# NIP7, 60S ribosome subunit biogenesis protein NIP7 homolog in Sus scrofa [Q56P27]

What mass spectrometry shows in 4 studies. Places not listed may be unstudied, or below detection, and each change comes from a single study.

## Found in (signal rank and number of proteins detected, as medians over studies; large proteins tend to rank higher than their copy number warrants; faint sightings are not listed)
- pancreatic ductal organoids  rank 2300 of 8300 (1 study)
- cecum  rank 2400 of 3500 (1 study)
- pancreas  rank 3700 of 6500 (2 studies, 3200 to 4100)